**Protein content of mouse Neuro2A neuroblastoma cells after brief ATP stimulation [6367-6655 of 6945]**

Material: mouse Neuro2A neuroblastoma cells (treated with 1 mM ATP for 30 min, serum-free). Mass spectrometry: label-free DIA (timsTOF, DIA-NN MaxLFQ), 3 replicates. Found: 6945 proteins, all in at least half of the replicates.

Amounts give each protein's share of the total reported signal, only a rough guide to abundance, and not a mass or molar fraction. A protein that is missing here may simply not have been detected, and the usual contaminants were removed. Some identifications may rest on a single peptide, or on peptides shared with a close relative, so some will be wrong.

6367. Plscr1 Phospholipid scramblase 1 [3.4 ppm, found in 2 of 3]
6368. Ubxn8 UBX domain-containing protein 8 [3.3 ppm]
6369. Ndel1 Nuclear distribution protein nudE-like 1 [3.3 ppm]
6370. Mrm2 rRNA methyltransferase 2, mitochondrial [3.3 ppm]
6371. Thap1 THAP domain-containing protein 1 [3.3 ppm]
6372. Eef2k Eukaryotic elongation factor 2 kinase [3.3 ppm]
6373. Cdkn2d Cyclin-dependent kinase 4 inhibitor D [3.3 ppm]
6374. Pfkfb4 6-phosphofructo-2-kinase/fructose-2,6-bisphosphatase 4 [3.3 ppm]
6375. Rapgef2 Rap guanine nucleotide exchange factor 2 [3.3 ppm]
6376. Stk10 Serine/threonine-protein kinase 10 [3.3 ppm]
6377. Ino80b INO80 complex subunit B [3.3 ppm]
6378. Kalrn Kalirin [3.3 ppm]
6379. Fez2 Fasciculation and elongation protein zeta-2 [3.3 ppm]
6380. Ppm1e Protein phosphatase 1E [3.3 ppm]
6381. Fbh1 F-box DNA helicase 1 [3.3 ppm]
6382. Ankib1 Ankyrin repeat and IBR domain-containing protein 1 [3.3 ppm]
6383. Plxnd1 Plexin-D1 [3.3 ppm, found in 2 of 3]
6384. Aif1l Allograft inflammatory factor 1-like [3.3 ppm]
6385. Tmem143 Transmembrane protein 143 [3.3 ppm]
6386. Phlpp2 PH domain leucine-rich repeat-containing protein phosphatase 2 [3.3 ppm]
6387. Cry2 Cryptochrome-2 [3.3 ppm]
6388. Fbxo4 F-box only protein 4 [3.3 ppm]
6389. B4galnt1 Beta-1,4 N-acetylgalactosaminyltransferase 1 [3.3 ppm]
6390. Arhgdib Rho GDP-dissociation inhibitor 2 [3.3 ppm, found in 2 of 3]
6391. Tmem132a Transmembrane protein 132A [3.2 ppm]
6392. Arhgef10 Rho guanine nucleotide exchange factor 10 [3.2 ppm]
6393. Parp16 Protein mono-ADP-ribosyltransferase PARP16 [3.2 ppm]
6394. Rabl2 Rab-like protein 2A [3.2 ppm]
6395. Kifc3 Kinesin-like protein KIFC3 [3.2 ppm]
6396. Diablo Diablo IAP-binding mitochondrial protein [3.2 ppm]
6397. Hspg2 Basement membrane-specific heparan sulfate proteoglycan core protein [3.2 ppm]
6398. Brsk1 Serine/threonine-protein kinase BRSK1 [3.2 ppm]
6399. Vezt Vezatin [3.2 ppm]
6400. Ctdsp1 Carboxy-terminal domain RNA polymerase II polypeptide A small phosphatase 1 [3.2 ppm]
6401. Znf146 Zinc finger protein OZF [3.2 ppm]
6402. Frs2 Fibroblast growth factor receptor substrate 2 [3.2 ppm]
6403. Cib1 Calcium and integrin-binding protein 1 [3.2 ppm]
6404. Rab30 Ras-related protein Rab-30 [3.2 ppm]
6405. Snrpb Small nuclear ribonucleoprotein-associated protein B [3.2 ppm]
6406. Phf12 PHD finger protein 12 [3.2 ppm]
6407. Bdp1 Transcription factor TFIIIB component B'' homolog [3.2 ppm]
6408. Dolk Dolichol kinase [3.2 ppm]
6409. Wdr45 WD repeat domain phosphoinositide-interacting protein 4 [3.2 ppm]
6410. Rab40c Ras-related protein Rab-40C [3.2 ppm]
6411. Sh3bgrl2 SH3 domain-binding glutamic acid-rich-like protein 2 [3.1 ppm]
6412. Tmc8 Transmembrane channel-like protein 8 [3.1 ppm]
6413. Cradd Death domain-containing protein CRADD [3.1 ppm]
6414. Mblac1 Metallo-beta-lactamase domain-containing protein 1 [3.1 ppm]
6415. Tmem131l Transmembrane protein 131-like [3.1 ppm]
6416. Procr Endothelial protein C receptor [3.1 ppm]
6417. Nt5c1a Cytosolic 5'-nucleotidase 1A [3.1 ppm]
6418. Pts 6-pyruvoyl tetrahydrobiopterin synthase [3.1 ppm]
6419. Heatr5a HEAT repeat-containing protein 5A [3.1 ppm]
6420. Zscan26 Zinc finger and SCAN domain-containing protein 26 [3.1 ppm]
6421. Cacnb1 Voltage-dependent L-type calcium channel subunit beta-1 [3.1 ppm]
6422. Cep89 Centrosomal protein of 89 kDa [3.1 ppm]
6423. Ptpre Receptor-type tyrosine-protein phosphatase epsilon [3.1 ppm]
6424. Ikbip Inhibitor of nuclear factor kappa-B kinase-interacting protein [3.1 ppm]
6425. Cdk16 Cyclin-dependent kinase 16 [3.1 ppm]
6426. Dtnb Dystrobrevin beta [3.1 ppm]
6427. Ldlrap1 Low density lipoprotein receptor adapter protein 1 [3.1 ppm]
6428. Nbr1 Next to BRCA1 gene 1 protein [3.1 ppm]
6429. Sec22a Vesicle-trafficking protein SEC22a [3.1 ppm]
6430. Tmem115 Transmembrane protein 115 [3.1 ppm]
6431. Wdr25 WD repeat-containing protein 25 [3.1 ppm]
6432. Mbip MAP3K12-binding inhibitory protein 1 [3.1 ppm]
6433. Gpatch8 G patch domain-containing protein 8 [3.1 ppm]
6434. Bnip3l BCL2/adenovirus E1B 19 kDa protein-interacting protein 3-like [3.1 ppm]
6435. Cox4i2 Cytochrome c oxidase subunit 4 isoform 2, mitochondrial [3.1 ppm]
6436. Dgat1 Diacylglycerol O-acyltransferase 1 [3 ppm]
6437. Elovl1 Very long chain fatty acid elongase 1 [3 ppm]
6438. Clmn Calmin [3 ppm]
6439. Fah Fumarylacetoacetase [3 ppm]
6440. Phf6 PHD finger protein 6 [3 ppm]
6441. Chfr E3 ubiquitin-protein ligase CHFR [3 ppm]
6442. Mon1b Vacuolar fusion protein MON1 homolog B [3 ppm]
6443. Gstm4 Glutathione S-transferase Mu 4 [3 ppm]
6444. P33monox Putative monooxygenase p33MONOX [3 ppm]
6445. Myo9a Unconventional myosin-IXa [3 ppm]
6446. Fes Tyrosine-protein kinase Fes/Fps [3 ppm, found in 2 of 3]
6447. Cabcoco1 Ciliary-associated calcium-binding coiled-coil protein 1 [3 ppm]
6448. Mog Myelin-oligodendrocyte glycoprotein [3 ppm]
6449. Ino80 Chromatin-remodeling ATPase INO80 [3 ppm]
6450. Manba Beta-mannosidase [3 ppm]
6451. Ubap1 Ubiquitin-associated protein 1 [3 ppm, found in 2 of 3]
6452. Herpud2 Homocysteine-responsive endoplasmic reticulum-resident ubiquitin-like domain member 2 protein [3 ppm]
6453. Hps6 BLOC-2 complex member HPS6 [3 ppm]
6454. Pmf1 Polyamine-modulated factor 1 [3 ppm]
6455. Vnn1 Pantetheinase [3 ppm]
6456. Tbccd1 TBCC domain-containing protein 1 [3 ppm]
6457. Ranbp17 Ran-binding protein 17 [3 ppm]
6458. Plekha3 Pleckstrin homology domain-containing family A member 3 [3 ppm]
6459. Pol [2.9 ppm]
6460. Kdm4a Lysine-specific demethylase 4A [2.9 ppm]
6461. Znf131 Zinc finger protein 131 [2.9 ppm]
6462. Faap100 Fanconi anemia core complex-associated protein 100 [2.9 ppm]
6463. Ttc39a Tetratricopeptide repeat protein 39A [2.9 ppm]
6464. Ppp1r37 Protein phosphatase 1 regulatory subunit 37 [2.9 ppm]
6465. Med7 Mediator of RNA polymerase II transcription subunit 7 [2.9 ppm]
6466. Dab2ip Disabled homolog 2-interacting protein [2.9 ppm]
6467. Kdm5b Lysine-specific demethylase 5B [2.9 ppm]
6468. Hdac5 Histone deacetylase 5 [2.9 ppm, found in 2 of 3]
6469. Map4k3 Mitogen-activated protein kinase kinase kinase kinase 3 [2.9 ppm]
6470. Alkbh7 Alpha-ketoglutarate-dependent dioxygenase alkB homolog 7, mitochondrial [2.9 ppm]
6471. Gas2l3 GAS2-like protein 3 [2.9 ppm]
6472. Ccnd3 G1/S-specific cyclin-D3 [2.9 ppm]
6473. Yipf1 Protein YIPF1 [2.9 ppm]
6474. Def6 Differentially expressed in FDCP 6 [2.9 ppm]
6475. Rasa2 Ras GTPase-activating protein 2 [2.9 ppm]
6476. Limk1 LIM domain kinase 1 [2.9 ppm]
6477. Lpin2 Phosphatidate phosphatase LPIN2 [2.9 ppm]
6478. Kif3c Kinesin-like protein KIF3C [2.9 ppm]
6479. Smurf2 E3 ubiquitin-protein ligase SMURF2 [2.9 ppm]
6480. Rybp RING1 and YY1-binding protein [2.8 ppm]
6481. Atp9b Probable phospholipid-transporting ATPase IIB [2.8 ppm]
6482. Serpinb5 Serpin B5 [2.8 ppm, found in 2 of 3]
6483. Tbc1d12 TBC1 domain family member 12 [2.8 ppm]
6484. Kdelr1 ER lumen protein-retaining receptor 1 [2.8 ppm]
6485. Slc35d1 Nucleotide sugar transporter SLC35D1 [2.8 ppm]
6486. Sel1l3 Protein sel-1 homolog 3 [2.8 ppm]
6487. Pomk Protein O-mannose kinase [2.8 ppm]
6488. Gna12 Guanine nucleotide-binding protein subunit alpha-12 [2.8 ppm]
6489. Spg11 Spatacsin [2.8 ppm, found in 2 of 3]
6490. Dcaf6 DDB1- and CUL4-associated factor 6 [2.8 ppm]
6491. Cenpi Centromere protein I [2.8 ppm]
6492. Ssh1 Protein phosphatase Slingshot homolog 1 [2.8 ppm]
6493. Ift172 Intraflagellar transport protein 172 homolog [2.8 ppm]
6494. Kif13a Kinesin-like protein KIF13A [2.8 ppm]
6495. Setd5 Histone-lysine N-methyltransferase SETD5 [2.8 ppm]
6496. Btbd10 BTB/POZ domain-containing protein 10 [2.8 ppm]
6497. Senp2 Sentrin-specific protease 2 [2.8 ppm]
6498. Sema4c Semaphorin-4C [2.8 ppm]
6499. Clspn Claspin [2.8 ppm]
6500. Ash1l Histone-lysine N-methyltransferase ASH1L [2.8 ppm]
6501. Zbtb1 Zinc finger and BTB domain-containing protein 1 [2.8 ppm]
6502. Cep152 Centrosomal protein of 152 kDa [2.8 ppm]
6503. Msantd2 Myb/SANT-like DNA-binding domain-containing protein 2 [2.8 ppm]
6504. Rspry1 RING finger and SPRY domain-containing protein 1 [2.8 ppm]
6505. Ip6k1 Inositol hexakisphosphate kinase 1 [2.8 ppm]
6506. Acox3 Peroxisomal acyl-coenzyme A oxidase 3 [2.8 ppm, found in 2 of 3]
6507. Cd81 CD81 antigen [2.8 ppm]
6508. Pptc7 Protein phosphatase PTC7 homolog [2.7 ppm]
6509. Pitpnm1 Membrane-associated phosphatidylinositol transfer protein 1 [2.7 ppm]
6510. Znrf1 E3 ubiquitin-protein ligase ZNRF1 [2.7 ppm]
6511. Yif1a Protein YIF1A [2.7 ppm]
6512. Dcun1d3 DCN1-like protein 3 [2.7 ppm, found in 2 of 3]
6513. Lig4 DNA ligase 4 [2.7 ppm]
6514. Numbl Numb-like protein [2.7 ppm]
6515. Stk32a Serine/threonine-protein kinase 32A [2.7 ppm]
6516. Nol4l Nucleolar protein 4-like [2.7 ppm]
6517. Map3k12 Mitogen-activated protein kinase kinase kinase 12 [2.7 ppm]
6518. Plxna3 Plexin-A3 [2.7 ppm]
6519. Dcp1b mRNA-decapping enzyme 1B [2.7 ppm]
6520. Rcbtb1 RCC1 and BTB domain-containing protein 1 [2.7 ppm]
6521. Pradc1 Protease-associated domain-containing protein 1 [2.7 ppm]
6522. Peli1 E3 ubiquitin-protein ligase pellino homolog 1 [2.7 ppm]
6523. Scaf1 Splicing factor, arginine/serine-rich 19 [2.7 ppm]
6524. Ptpra Receptor-type tyrosine-protein phosphatase alpha [2.7 ppm]
6525. Rmi1 RecQ-mediated genome instability protein 1 [2.7 ppm]
6526. Cdc42ep4 Cdc42 effector protein 4 [2.7 ppm]
6527. Map3k5 Mitogen-activated protein kinase kinase kinase 5 [2.7 ppm]
6528. Uhrf1bp1l [2.7 ppm]
6529. Ccnt2 Cyclin-T2 [2.7 ppm]
6530. Nudt8 Mitochondrial coenzyme A diphosphatase NUDT8 [2.7 ppm]
6531. Sash1 SAM and SH3 domain-containing protein 1 [2.7 ppm]
6532. Slc25a14 Brain mitochondrial carrier protein 1 [2.7 ppm]
6533. Usp12 Ubiquitin carboxyl-terminal hydrolase 12 [2.7 ppm]
6534. Pias1 E3 SUMO-protein ligase PIAS1 [2.7 ppm]
6535. Crebbp Histone lysine acetyltransferase CREBBP [2.6 ppm]
6536. Cdkl5 Cyclin-dependent kinase-like 5 [2.6 ppm]
6537. Ptprg Receptor-type tyrosine-protein phosphatase gamma [2.6 ppm]
6538. Aph1b Gamma-secretase subunit APH-1B [2.6 ppm]
6539. Spice1 Spindle and centriole-associated protein 1 [2.6 ppm]
6540. Olfm1 Noelin [2.6 ppm]
6541. Plxnc1 Plexin-C1 [2.6 ppm]
6542. Dop1b Protein DOP1B [2.6 ppm]
6543. Kif7 Kinesin-like protein KIF7 [2.6 ppm]
6544. Mkrn3 E3 ubiquitin-protein ligase makorin-3 [2.6 ppm]
6545. Mtmr14 Phosphatidylinositol-3,5-bisphosphate 3-phosphatase MTMR14 [2.6 ppm]
6546. Tmem184b Transmembrane protein 184B [2.6 ppm]
6547. Foxm1 Forkhead box protein M1 [2.6 ppm]
6548. Phc1 Polyhomeotic-like protein 1 [2.6 ppm]
6549. Gtpbp3 5-taurinomethyluridine-[tRNA] synthase subunit GTPB3, mitochondrial [2.6 ppm]
6550. Hddc3 Guanosine-3',5'-bis(diphosphate) 3'-pyrophosphohydrolase MESH1 [2.6 ppm]
6551. Odf2 Outer dense fiber protein 2 [2.6 ppm]
6552. Slc19a2 Thiamine transporter 1 [2.6 ppm]
6553. Prdm10 PR domain zinc finger protein 10 [2.6 ppm]
6554. Ptpn21 Tyrosine-protein phosphatase non-receptor type 21 [2.6 ppm]
6555. Pomp Proteasome maturation protein [2.6 ppm]
6556. Ercc1 DNA excision repair protein ERCC-1 [2.6 ppm]
6557. Cpt1c Palmitoyl thioesterase CPT1C [2.6 ppm]
6558. Bloc1s3 Biogenesis of lysosome-related organelles complex 1 subunit 3 [2.6 ppm]
6559. Ugcg Ceramide glucosyltransferase [2.6 ppm]
6560. Fbxl16 F-box/LRR-repeat protein 16 [2.6 ppm]
6561. Cep44 Centrosomal protein of 44 kDa [2.6 ppm]
6562. Rbfa Putative ribosome-binding factor A, mitochondrial [2.5 ppm]
6563. Ppp1r13l RelA-associated inhibitor [2.5 ppm]
6564. Dock9 Dedicator of cytokinesis protein 9 [2.5 ppm]
6565. Dhdds Dehydrodolichyl diphosphate synthase complex subunit Dhdds [2.5 ppm]
6566. Plekhm1 Pleckstrin homology domain-containing family M member 1 [2.5 ppm]
6567. Hyal2 Hyaluronidase-2 [2.5 ppm, found in 2 of 3]
6568. Itfg1 T-cell immunomodulatory protein [2.5 ppm]
6569. Bmp1 Bone morphogenetic protein 1 [2.5 ppm]
6570. Ccdc174 Coiled-coil domain-containing protein 174 [2.5 ppm]
6571. Caap1 Caspase activity and apoptosis inhibitor 1 [2.5 ppm]
6572. Tab2 TGF-beta-activated kinase 1 and MAP3K7-binding protein 2 [2.5 ppm]
6573. Mb21d2 Nucleotidyltransferase MB21D2 [2.5 ppm, found in 2 of 3]
6574. Trdmt1 tRNA (cytosine(38)-C(5))-methyltransferase [2.5 ppm]
6575. Otud7b OTU domain-containing protein 7B [2.5 ppm]
6576. Slc25a38 Mitochondrial glycine transporter [2.5 ppm]
6577. Snx10 Sorting nexin-10 [2.5 ppm]
6578. Dnah12 Dynein axonemal heavy chain 12 [2.5 ppm]
6579. Zdhhc3 Palmitoyltransferase ZDHHC3 [2.5 ppm]
6580. Cerk Ceramide kinase [2.5 ppm]
6581. Rad1 Cell cycle checkpoint protein RAD1 [2.5 ppm]
6582. Icoslg ICOS ligand [2.4 ppm]
6583. Nkap NF-kappa-B-activating protein [2.4 ppm]
6584. Kctd1 BTB/POZ domain-containing protein KCTD1 [2.4 ppm]
6585. Dvl1 Segment polarity protein dishevelled homolog DVL-1 [2.4 ppm]
6586. Gata2 Endothelial transcription factor GATA-2 [2.4 ppm]
6587. Ccdc126 Coiled-coil domain-containing protein 126 [2.4 ppm]
6588. Akap13 A-kinase anchor protein 13 [2.4 ppm]
6589. Trim26 Tripartite motif-containing protein 26 [2.4 ppm]
6590. Urgcp Up-regulator of cell proliferation [2.4 ppm]
6591. Cir1 Corepressor interacting with RBPJ 1 [2.4 ppm]
6592. Med19 Mediator of RNA polymerase II transcription subunit 19 [2.4 ppm, found in 2 of 3]
6593. Chd9 Chromodomain-helicase-DNA-binding protein 9 [2.4 ppm]
6594. Slc10a7 Sodium/bile acid cotransporter 7 [2.4 ppm]
6595. Ccndbp1 Cyclin-D1-binding protein 1 [2.4 ppm]
6596. Fbxl6 F-box/LRR-repeat protein 6 [2.4 ppm]
6597. Dync2h1 Cytoplasmic dynein 2 heavy chain 1 [2.4 ppm]
6598. L3hypdh Trans-L-3-hydroxyproline dehydratase [2.4 ppm]
6599. Haus2 HAUS augmin-like complex subunit 2 [2.4 ppm]
6600. Rad51b DNA repair protein RAD51 homolog 2 [2.4 ppm]
6601. Arid3a AT-rich interactive domain-containing protein 3A [2.4 ppm]
6602. Spop Speckle-type POZ protein [2.4 ppm]
6603. Efna5 Ephrin-A5 [2.4 ppm, found in 2 of 3]
6604. Ap3m2 AP-3 complex subunit mu-2 [2.4 ppm]
6605. Doc2a Double C2-like domain-containing protein alpha [2.4 ppm]
6606. Grb14 Growth factor receptor-bound protein 14 [2.4 ppm]
6607. Togaram1 TOG array regulator of axonemal microtubules protein 1 [2.4 ppm]
6608. Gpbp1 Vasculin [2.4 ppm]
6609. Bcas3 BCAS3 microtubule associated cell migration factor [2.3 ppm]
6610. Borcs6 BLOC-1-related complex subunit 6 [2.3 ppm]
6611. Tspyl2 Testis-specific Y-encoded-like protein 2 [2.3 ppm]
6612. Zbtb43 Zinc finger and BTB domain-containing protein 43 [2.3 ppm]
6613. Adipor1 Adiponectin receptor protein 1 [2.3 ppm]
6614. Rbm41 RNA-binding protein 41 [2.3 ppm]
6615. Pde4d 3',5'-cyclic-AMP phosphodiesterase 4D [2.3 ppm]
6616. Pten Phosphatidylinositol 3,4,5-trisphosphate 3-phosphatase and dual-specificity protein phosphatase PTEN [2.3 ppm]
6617. Zfand1 AN1-type zinc finger protein 1 [2.3 ppm]
6618. Cyhr1 [2.3 ppm]
6619. Fam210b Protein FAM210B, mitochondrial [2.3 ppm]
6620. Lrrc1 Leucine-rich repeat-containing protein 1 [2.3 ppm]
6621. Sac3d1 SAC3 domain-containing protein 1 [2.3 ppm]
6622. Mapk11 Mitogen-activated protein kinase 11 [2.3 ppm, found in 2 of 3]
6623. Tmc6 Transmembrane channel-like protein 6 [2.3 ppm, found in 2 of 3]
6624. Usp1 Ubiquitin carboxyl-terminal hydrolase 1 [2.2 ppm]
6625. Capn7 Calpain-7 [2.2 ppm]
6626. Pja2 E3 ubiquitin-protein ligase Praja-2 [2.2 ppm]
6627. Inpp4a Inositol polyphosphate-4-phosphatase type I A [2.2 ppm]
6628. Lipe Hormone-sensitive lipase [2.2 ppm]
6629. Furin Furin [2.2 ppm]
6630. Ing3 Inhibitor of growth protein 3 [2.2 ppm]
6631. Mfsd8 Major facilitator superfamily domain-containing protein 8 [2.2 ppm]
6632. Espn Espin [2.2 ppm]
6633. Cers1 Ceramide synthase 1 [2.2 ppm]
6634. Nsg2 Neuronal vesicle trafficking-associated protein 2 [2.2 ppm]
6635. Exo1 Exonuclease 1 [2.2 ppm]
6636. Ift122 Intraflagellar transport protein 122 homolog [2.2 ppm]
6637. Ngly1 Peptide-N(4)-(N-acetyl-beta-glucosaminyl)asparagine amidase [2.2 ppm]
6638. Prag1 Inactive tyrosine-protein kinase PRAG1 [2.2 ppm]
6639. Wwc1 Protein KIBRA [2.2 ppm]
6640. Slc36a4 Neutral amino acid uniporter 4 [2.2 ppm]
6641. Crbn Protein cereblon [2.2 ppm, found in 2 of 3]
6642. Dcaf10 DDB1- and CUL4-associated factor 10 [2.2 ppm]
6643. Usf1 Upstream stimulatory factor 1 [2.2 ppm]
6644. Rbm38 RNA-binding protein 38 [2.2 ppm]
6645. Ifngr1 Interferon gamma receptor 1 [2.2 ppm, found in 2 of 3]
6646. Urm1 Ubiquitin-related modifier 1 [2.2 ppm]
6647. Hoxc9 Homeobox protein Hox-C9 [2.1 ppm]
6648. Cplx2 Complexin-2 [2.1 ppm]
6649. Gpr180 Integral membrane protein GPR180 [2.1 ppm]
6650. Kdm6a Lysine-specific demethylase 6A [2.1 ppm]
6651. Zkscan1 Zinc finger protein with KRAB and SCAN domains 1 [2.1 ppm]
6652. Zmat5 Zinc finger matrin-type protein 5 [2.1 ppm]
6653. Tbx2 T-box transcription factor TBX2 [2.1 ppm]
6654. Msl3 MSL complex subunit 3 [2.1 ppm]
6655. Cpne2 Copine-2 [2.1 ppm]